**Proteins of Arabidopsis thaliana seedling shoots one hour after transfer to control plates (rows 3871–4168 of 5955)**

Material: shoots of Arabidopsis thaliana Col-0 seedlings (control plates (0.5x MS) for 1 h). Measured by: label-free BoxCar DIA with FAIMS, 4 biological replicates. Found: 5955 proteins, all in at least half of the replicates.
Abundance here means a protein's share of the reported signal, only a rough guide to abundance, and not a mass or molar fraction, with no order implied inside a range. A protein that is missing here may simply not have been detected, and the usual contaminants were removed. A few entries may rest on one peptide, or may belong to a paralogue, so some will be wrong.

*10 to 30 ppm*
ABCG7 (ABC transporter G family member 7) [Q9ZU35]; ABCI10 (ABC transporter I family member 10) [Q8H1R4]; ABCI20 (ABC transporter I family member 20) [Q9LZ98]; ACBP4 (Acyl-CoA-binding domain-containing protein 4) [Q9MA55]; ACCT1 (Acetyl-CoA acetyltransferase 1) [Q9FIK7]; ADC2 (Arginine decarboxylase 2) [O23141]; ADT3 (Arogenate dehydratase 3, chloroplastic) [Q9ZUY3]; ALY1 (THO complex subunit 4A) [Q8L773]; AN (C-terminal binding protein AN) [O23702]; AP5M (AP-5 complex subunit mu) [Q8W0Z6]; APP2 (Aminopeptidase P2) [Q8RY11]; ARC5 (Dynamin-like protein ARC5) [Q84N64]; AT1G01170 (ozone-responsive stress-like protein (DUF1138)); AT1G04850 (ubiquitin-associated (UBA)/TS-N domain-containing protein); AT1G06060 (LisH and RanBPM domains containing protein); At1g06650 (1-aminocyclopropane-1-carboxylate oxidase homolog 3) [Q8H1S4]; At1g08160 (Uncharacterized protein At1g08160) [Q8VZ13]; AT1G08220 (ATPase complex subunit); At1g10310 (NADPH-dependent pterin aldehyde reductase) [Q9SY73]; AT1G10590 (Nucleic acid-binding%2C OB-fold-like protein); At1g11090 (alpha/beta-Hydrolases superfamily protein) [AT1G11090]; At1g15230 (Uncharacterized protein) [AT1G15230]; AT1G17940 (Endosomal targeting BRO1-like domain-containing protein).
AT1G18660 (zinc finger (C3HC4-type RING finger) family protein); At1g20940 (Putative F-box/kelch-repeat protein At1g20940) [Q9SYP3]; At1g25520 (GDT1-like protein 4) [Q9C6M1]; AT1G26660 (Prefoldin chaperone subunit family protein); At1g28660 (GDSL esterase/lipase At1g28660) [Q9FPE4]; At1g28680 (HXXXD-type acyl-transferase family protein) [AT1G28680]; At1g29040 (50S ribosomal protein L34) [AT1G29040]; At1g29350 (RNA polymerase II degradation factor-like protein (DUF1296)) [AT1G29350]; At1g33680 (KH domain-containing protein) [AT1G33680]; At1g44820 (Peptidase M20/M25/M40 family protein) [AT1G44820]; At1g53430 (Probable LRR receptor-like serine/threonine-protein kinase At1g53430) [C0LGG8]; At1g54290/At4g27130 (Protein translation factor SUI1 homolog 2) [Q94JV4]; At1g55890 (Small ribosomal subunit protein mS78 (rPPR3a)) [Q9LG23]; AT1G59710 (actin cross-linking protein (DUF569)); At1g65020 (plasma protein) [AT1G65020]; At1g68730 (Zim17-type zinc finger protein) [AT1G68730]; AT1G70570 (anthranilate phosphoribosyltransferase); AT1G72340 (NagB/RpiA/CoA transferase-like superfamily protein); At1g73240 (nucleoporin protein Ndc1-Nup protein) [AT1G73240]; AT1G75170 (Sec14p-like phosphatidylinositol transfer family protein); At2g02160 (Zinc finger CCCH domain-containing protein 17) [Q9ZUM0]; At2g05310 (transmembrane protein) [AT2G05310]; At2g05830 (Methylthioribose-1-phosphate isomerase) [Q9ZUG4].
At2g19870 (tRNA/rRNA methyltransferase (SpoU) family protein) [AT2G19870]; AT2G32090.1 (Lactoylglutathione lyase / glyoxalase I family protein); At2g34700 (Pollen Ole e 1 allergen and extensin family protein) [AT2G34700]; At2g34970 (Trimeric LpxA-like enzyme) [AT2G34970]; At2g35920 (DExH-box ATP-dependent RNA helicase DExH1) [F4ILR7]; At2g37990 (Ribosome biogenesis regulatory protein homolog) [Q9SH88]; At2g40600 (appr-1-p processing enzyme family protein) [AT2G40600]; At2g43180 (Phosphoenolpyruvate carboxylase family protein) [AT2G43180]; At2g45630 (D-isomer specific 2-hydroxyacid dehydrogenase family protein) [AT2G45630]; At2g46220 (DUF2358 family protein (DUF2358)) [AT2G46220]; AT2G47960.1 (trafficking protein particle complex subunit-like protein); AT3G01060 (lysine-tRNA ligase); AT3G01790 (Ribosomal protein L13 family protein); At3g04500 (RNA-binding (RRM/RBD/RNP motifs) family protein) [AT3G04500]; AT3G08670.1 (serine/arginine repetitive matrix-like protein); AT3G08840 (D-alanine-D-alanine ligase family); AT3G11070.1 (Outer membrane OMP85 family protein); At3g15020 (Malate dehydrogenase 2, mitochondrial) [Q9LKA3]; AT3G15220 (Protein kinase superfamily protein); At3g15810 (Protein LURP-one-related 12) [Q9LVZ8]; At3g18230 (Octicosapeptide/Phox/Bem1p family protein) [AT3G18230]; At3g20720 (amino-terminal region of chorein) [AT3G20720]; At3g21400 (dynein beta chain%2C ciliary protein) [AT3G21400].
At3g26760 (NAD(P)-binding Rossmann-fold superfamily protein) [AT3G26760]; AT3G28290.1 (transmembrane protein%2C putative (DUF677)); AT3G28720 (transmembrane protein); At3g49140 (Uncharacterized protein At3g49140) [Q0WMN5]; AT3G54970 (D-aminoacid aminotransferase-like PLP-dependent enzymes superfamily protein); AT3G56010.1 (transmembrane protein); At3g57990 (Uncharacterized protein) [AT3G57990]; At3g58180 (Deoxyhypusine hydroxylase) [Q94JW0]; At3g62240 (RING/U-box superfamily protein) [AT3G62240]; At4g05090 (Putative 3'(2'),5'-bisphosphate nucleotidase, mitochondrial) [Q9M0Y6]; At4g10280 (RmlC-like cupins superfamily protein) [AT4G10280]; At4g11175 (Translation initiation factor IF-1, chloroplastic) [O82499]; At4g12130 (Putative transferase At4g12130, mitochondrial) [Q8L733]; At4g12830 (alpha/beta-Hydrolases superfamily protein) [AT4G12830]; At4g16180 (transmembrane protein) [AT4G16180]; AT4G17100.1 (poly(U)-specific endoribonuclease-B protein); AT4G22010.1 (SKU5 similar 4); At4g22290 (Ubiquitin-specific protease family C19-related protein) [AT4G22290]; At4g24350 (Phosphorylase superfamily protein) [AT4G24350]; At4g24730 (Manganese-dependent ADP-ribose/CDP-alcohol diphosphatase) [Q9SB68]; At4g24810 (Protein kinase superfamily protein) [AT4G24810]; At4g28210 (embryo defective 1923) [AT4G28210]; AT4G28706 (pfkB-like carbohydrate kinase family protein).
At4g28740 (LOW PSII ACCUMULATION-like protein) [AT4G28740]; At4g29120 (Probable 3-hydroxyisobutyrate dehydrogenase-like 1, mitochondrial) [Q9SZE1]; At4g29490 (Metallopeptidase M24 family protein) [AT4G29490]; At4g29670 (Thioredoxin-like 2-2, chloroplastic) [Q8LCT3]; AT4G33110 (S-adenosyl-L-methionine-dependent methyltransferases superfamily protein); At4g34150 (Calcium-dependent lipid-binding (CaLB domain) family protein) [AT4G34150]; AT4G39860 (hematological/neurological-like protein); At5g02940 (Putative ion channel POLLUX-like 1) [Q8VZM7]; AT5G06120 (ARM repeat superfamily protein); At5g07340 (Calnexin homolog 2) [Q38798]; At5g14170 (SWI/SNF complex component SNF12 homolog) [Q9FMT4]; At5g15910 (NAD(P)-binding Rossmann-fold superfamily protein) [AT5G15910]; At5g16010 (3-oxo-5-alpha-steroid 4-dehydrogenase family protein) [AT5G16010]; At5g20200 (nucleoporin-like protein) [AT5G20200]; At5g23110 (Zinc finger%2C C3HC4 type (RING finger) family protein) [AT5G23110]; At5g25070 (neurofilament light protein) [AT5G25070]; AT5G27970 (ARM repeat superfamily protein); At5g28830 (calcium-binding EF hand family protein) [AT5G28830]; At5g32450 (RNA binding (RRM/RBD/RNP motifs) family protein) [AT5G32450]; At5g43830 (aluminum induced protein with YGL and LRDR motifs) [AT5G43830]; At5g44410 (Berberine bridge enzyme-like 27) [Q9FI25]; At5g48020 (2-oxoglutarate (2OG) and Fe(II)-dependent oxygenase superfamily protein) [AT5G48020]; AT5G50530.1 (CBS / octicosapeptide/Phox/Bemp1 (PB1) domains-containing protein).
AT5G50680 (SUMO-activating enzyme 1B); AT5G52410 (oxidoreductase/transition metal ion-binding protein); At5g57040 (Lactoylglutathione lyase / glyoxalase I family protein) [AT5G57040]; AT5G57960.1 (GTP-binding protein%2C HflX); AT5G60460 (Preprotein translocase Sec%2C Sec61-beta subunit protein); ATS3B (Embryo-specific protein ATS3B) [Q6NPM5]; B'GAMMA (Serine/threonine protein phosphatase 2A 59 kDa regulatory subunit B' gamma isoform) [Q8RW96]; BDX (Protein BIIDXI) [Q8LAR0]; BETAC-AD (Beta-adaptin-like protein C) [O81742]; BHP (Serine/threonine-protein kinase 12) [Q93Z30]; BIO2 (Biotin synthase, mitochondrial) [P54967]; BRIX1-2 (Ribosome biogenesis protein BRX1 homolog 2) [Q9C928]; BSK1 (Serine/threonine-protein kinase BSK1) [Q944A7]; BSK7 (Serine/threonine-protein kinase BSK7) [F4I3M3]; BSL1 (Serine/threonine-protein phosphatase BSL1) [Q8L7U5]; CAS1 (Cycloartenol synthase) [P38605]; CATHB3 (Cathepsin B-like protease 3) [Q94K85]; CCR1 (Cinnamoyl-CoA reductase 1) [Q9S9N9]; CCT6B (T-complex protein 1 subunit zeta 2) [Q8L7N0]; CCZ1A (Vacuolar fusion protein CCZ1 homolog A) [F4I2S4]; CFM2 (CRM-domain containing factor CFM2, chloroplastic) [Q8L7C2]; CGL160 (Protein CONSERVED ONLY IN THE GREEN LINEAGE 160, chloroplastic) [O82279]; CIB22 (NADH dehydrogenase [ubiquinone] 1 beta subcomplex subunit 9) [Q945M1].
CIP7 (COP1-interacting protein 7) [O80386]; CK1 (Probable choline kinase 1) [Q9M9H6]; CLPX1 (CLP protease regulatory subunit CLPX1, mitochondrial) [Q9FK07]; CLSC5 (Probable methyltransferase At1g29790) [Q8RWB7]; CML20 (Probable calcium-binding protein CML20) [O82659]; COG2 (Conserved oligomeric Golgi complex subunit 2) [F4JRR1]; CPA (N-carbamoylputrescine amidase) [Q8VYF5]; CRB (12S seed storage protein CRB) [P15456]; CRS2B (Chloroplastic group IIB intron splicing facilitator CRS2-B, chloroplastic) [Q9LF14]; CRT2 (Calreticulin-2) [Q38858]; CSLB6 (Cellulose synthase-like protein B6) [O23386]; CSLG3 (Cellulose synthase-like protein G3) [Q0WVN5]; CSN7 (COP9 signalosome complex subunit 7) [Q94JU3]; CUL4 (Cullin-4) [Q8LGH4]; CYCLASE2 (Cyclase-like protein 2) [Q94JT5]; CYP71B5 (Cytochrome P450 71B5) [O65784]; CYP71B6 (Cytochrome P450 71B6) [O65787]; CYP72A13 (Cytochrome P450 72A13) [Q9LUC8]; CYP97A3 (Protein LUTEIN DEFICIENT 5, chloroplastic) [Q93VK5]; CYS1 (Cysteine proteinase inhibitor 1) [Q945Q1]; DAPB2 (4-hydroxy-tetrahydrodipicolinate reductase 2, chloroplastic) [Q8LB01]; DDB1B (DNA damage-binding protein 1b) [O49552]; DEK1 (DEK domain-containing chromatin-associated protein 1) [Q9SMM8].
DSK2A (Ubiquitin domain-containing protein DSK2a) [Q9SII9]; DSK2B (Ubiquitin domain-containing protein DSK2b) [Q9SII8]; ECH (Golgi apparatus membrane protein-like protein ECHIDNA) [Q8LEK2]; EIF(ISO)4G2 (Eukaryotic translation initiation factor isoform 4G-2) [O82233]; EIF4G (Eukaryotic translation initiation factor 4G) [Q76E23]; EPSIN2 (Clathrin interactor EPSIN 2) [Q67YI9]; FHY (Bifunctional riboflavin kinase/FMN phosphatase) [Q84MD8]; FUT11 (Glycoprotein 3-alpha-L-fucosyltransferase A) [Q9LJK1]; FYPP3 (Phytochrome-associated serine/threonine-protein phosphatase 3) [Q9LHE7]; GALAK (Galacturonokinase) [Q8VYG2]; GAUT10 (Probable galacturonosyltransferase 10) [Q9SKT6]; GLO3 (Peroxisomal (S)-2-hydroxyacid oxidase GLO3) [Q24JJ8]; GLUTRBP (Glutamyl-tRNA reductase-binding protein, chloroplastic) [Q9LU39]; GNAT3 (GCN5-related N-acetyltransferase 3, chloroplastic) [Q940H2]; GNAT8 (GCN5-related N-acetyltransferase 8) [Q9ZV06]; GRH1 (GRR1-like protein 1) [Q9ZR12]; GRIK1 (Serine/threonine-protein kinase GRIK1) [Q93V58]; GRXC5 (Glutaredoxin-C5, chloroplastic) [Q8GWS0]; GSTF4 (Glutathione S-transferase F4) [Q84TK0]; GSTF7 (Glutathione S-transferase F7) [Q9SRY5]; GULLO2 (L-gulonolactone oxidase 2) [Q6NQ66]; HAL3A (Phosphopantothenoylcysteine decarboxylase) [Q9SWE5]; HAM1 (Histone acetyltransferase of the MYST family 1) [Q9FLF7].
HCF164 (Thioredoxin-like protein HCF164, chloroplastic) [O23166]; HEL (Hevein-like preproprotein) [P43082]; HIPL1 (HIPL1 protein) [Q9SSG3]; HIPL2 (HIPL2 protein) [Q94F08]; HISN5A/HISN5B (Imidazoleglycerol-phosphate dehydratase 1, chloroplastic) [P34047]; HIT4 (Protein HEAT INTOLERANT 4) [A2RVJ8]; HMGA (HMG-Y-related protein A) [Q43386]; HOL3 (Probable thiol methyltransferase 2) [Q6AWU6]; ICMEL1 (Probable isoprenylcysteine alpha-carbonyl methylesterase ICMEL1) [Q8VYP9]; ILR1 (IAA-amino acid hydrolase ILR1) [P54968]; INVD (Probable alkaline/neutral invertase D) [F4I2X9]; IPMS1 (2-isopropylmalate synthase 1, chloroplastic) [Q9LPR4]; IQD2 (Protein IQ-DOMAIN 2) [Q93ZH7]; IQD32 (Protein IQ-DOMAIN 32) [Q9FXI5]; ISS1 (Aromatic aminotransferase ISS1) [Q9C969]; KAI2 (Probable esterase KAI2) [Q9SZU7]; KCS7 (3-ketoacyl-CoA synthase 7) [Q9C992]; LDL1/FLD/LDL2 (Lysine-specific histone demethylase 1 homolog 1) [Q8VXV7]; LRX4 (Leucine-rich repeat extensin-like protein 4) [Q9LHF1]; LSG1-1 (GTPase LSG1-1) [Q9SHS8]; MAP1A (Methionine aminopeptidase 1A) [Q9SLN5]; MED23 (Mediator of RNA polymerase II transcription subunit 23) [F4I4P3]; MES16 (pFDCC methylesterase MES16) [O23512].
MIP2 (MAG2-interacting protein 2) [Q9FIN7]; MOCS3 (Adenylyltransferase and sulfurtransferase MOCS3) [Q9ZNW0]; MRS2-11 (Magnesium transporter MRS2-11, chloroplastic) [Q058N4]; MSI4 (WD-40 repeat-containing protein MSI4) [O22607]; MSRB1 (Peptide methionine sulfoxide reductase B1, chloroplastic) [Q9C8M2]; MSSP2 (Monosaccharide-sensing protein 2) [Q8LPQ8]; NAA25 (N-terminal acetyltransferase B complex auxiliary subunit NAA25) [F4KEY9]; NDB2 (External alternative NAD(P)H-ubiquinone oxidoreductase B2, mitochondrial) [Q94BV7]; NDK4 (Nucleoside diphosphate kinase IV, chloroplastic/mitochondrial) [Q8LAH8]; NEET (CDGSH iron-sulfur domain-containing protein NEET) [Q9FLI7]; NOC3 (Nucleolar complex-associated protein 3) [F4IDJ0]; NRPB8A (DNA-directed RNA polymerases II and V subunit 8A) [O81097]; NSUN5 (25S rRNA (cytosine-C(5))-methyltransferase NSUN5) [Q8GYE8]; NUDT16 (Nudix hydrolase 16, mitochondrial) [Q9LHK1]; ORP1A (Oxysterol-binding protein-related protein 1A) [O80866]; OST3B (Probable dolichyl-diphosphooligosaccharide--protein glycosyltransferase subunit 3B) [Q9SYB5]; PAE3 (Pectin acetylesterase 3) [O80731]; PAT1H2 (Protein PAT1 homolog 2) [Q94C98]; PEP (RNA-binding KH domain-containing protein PEPPER) [Q9SZH4]; PER57 (Peroxidase 57) [Q43729]; PEX14 (Peroxisomal membrane protein PEX14) [Q9FXT6]; PFD4 (Prefoldin subunit 4) [Q9M4B5]; PP2AB2 (Serine/threonine protein phosphatase 2A 55 kDa regulatory subunit B beta isoform) [Q39247].
PPCS1 (Phosphopantothenate--cysteine ligase 1) [Q8GXR5]; PRFB2 (Peptide chain release factor PrfB2, chloroplastic) [F4I532]; PRMT10 (Protein arginine N-methyltransferase PRMT10) [Q9MAT5]; PRT6 (E3 ubiquitin-protein ligase PRT6) [F4KCC2]; PUB1 (Probable ubiquitin conjugation factor E4) [Q9LF41]; PUB41 (U-box domain-containing protein 41) [Q0WUF6]; PVA42 (Vesicle-associated protein 4-2) [Q8VYN2]; RBP47C/RBP47C' (Polyadenylate-binding protein RBP47C) [Q9SX79]; RH11 (DEAD-box ATP-dependent RNA helicase 11) [Q8LA13]; RH39 (DEAD-box ATP-dependent RNA helicase 39) [Q56X76]; RH47 (DEAD-box ATP-dependent RNA helicase 47, mitochondrial) [Q8W4E1]; RLP54 (Receptor-like protein 54) [F4KHA2]; RNR1 (Ribonuclease II, chloroplastic/mitochondrial) [Q6NQJ6]; RNU1 (U1 small nuclear ribonucleoprotein 70 kDa) [Q42404]; RPS17D (Small ribosomal subunit protein eS17w) [Q9LZ17]; RRC1 (Protein RRC1) [Q9C5J3]; RRP5 (rRNA biogenesis protein RRP5) [F4J8K6]; RTNLB8 (Reticulon-like protein B8) [Q9SS37]; SAC5 (Phosphoinositide phosphatase SAC5) [Q8RW97]; SCD2 (Coiled-coil domain-containing protein SCD2) [Q8RWD5]; SCPL20 (Serine carboxypeptidase-like 20) [Q8L7B2]; SCPL50 (Serine carboxypeptidase-like 50) [Q9M9Q6]; SDH7B (Succinate dehydrogenase subunit 7B, mitochondrial) [Q3E870].
SE (Serrate RNA effector molecule) [Q9ZVD0]; SEC23A (Protein transport protein SEC23 A) [Q84WV4]; SEOA (Protein SIEVE ELEMENT OCCLUSION A) [Q93XX2]; SG1 (protein SLOW GREEN 1, chloroplastic) [Q9LS48]; SMC3 (Structural maintenance of chromosomes protein 3) [Q56YN8]; SMD1B (Small nuclear ribonucleoprotein SmD1b) [Q9SY09]; SNAP33 (SNAP25 homologous protein SNAP33) [Q9S7P9]; SNL2 (Paired amphipathic helix protein Sin3-like 2) [Q9LFQ3]; SNX2A (Sorting nexin 2A) [Q8L5Z7]; SNX2B (Sorting nexin 2B) [B9DFS6]; SP1L3 (Protein SPIRAL1-like 3) [Q9S7P8]; SPD1 (Protein SEEDLING PLASTID DEVELOPMENT 1) [F4J3R7]; SPPL1 (Signal peptide peptidase-like 1) [Q93Z32]; SPS4 (Sucrose-phosphate synthase 4) [F4JLK2]; SQE3 (Squalene epoxidase 3) [Q8VYH2]; SSL12 (Protein STRICTOSIDINE SYNTHASE-LIKE 12) [P94111]; STL2P (SEC12-like protein 2) [Q39221]; STT3B (Dolichyl-diphosphooligosaccharide--protein glycosyltransferase subunit STT3B) [Q9FX21]; SUS3 (Sucrose synthase 3) [Q9M111]; SWI3A (SWI/SNF complex subunit SWI3A) [Q8W475]; SYP121 (Syntaxin-121) [Q9ZSD4]; TCP21/TCP7 (Transcription factor TCP21) [Q9FTA2]; TDX (TPR repeat-containing thioredoxin TDX) [Q8VWG7].
TFCE (Tubulin-folding cofactor E) [Q8GRL7]; TGG5 (Myrosinase 5) [Q3ECS3]; TIC32 (Short-chain dehydrogenase TIC 32, chloroplastic) [A2RVM0]; TMN3 (Transmembrane 9 superfamily member 3) [Q9ZPS7]; TOM20-3 (Mitochondrial import receptor subunit TOM20-3) [P82874]; TOR1 (Microtubule-associated protein TORTIFOLIA1) [Q9T041]; TS2 (Threonine synthase 2, chloroplastic) [Q9SSP5]; TSO2 (Ribonucleoside-diphosphate reductase small chain C) [Q9LSD0]; TUBA6 (Tubulin alpha-6 chain) [P29511]; UBP12 (Ubiquitin C-terminal hydrolase 12) [Q9FPT1]; UBP2 (Ubiquitin carboxyl-terminal hydrolase 2) [Q8W4N3]; UEV1D (Ubiquitin-conjugating enzyme E2 variant 1D) [Q9SVD7]; UGE2 (UDP-glucose 4-epimerase 2) [Q9T0A7]; UMK1 (Probable UMP-CMP kinase 1) [Q8VY84]; UMK2 (Probable UMP-CMP kinase 2) [Q6NMK6]; VLN4 (Villin-4) [O65570]; VPS35C (Vacuolar protein sorting-associated protein 35C) [A8R7K9]; VPS45 (Vacuolar protein sorting-associated protein 45 homolog) [O49048]; VTE5 (Phytol kinase 1, chloroplastic) [Q9LZ76]; WDR12 (Ribosome biogenesis protein WDR12 homolog) [Q9LF27]; XPT (Xylulose 5-phosphate/phosphate translocator, chloroplastic) [Q9LF61]; ZEU1 (Thymidylate kinase) [Q0WW55].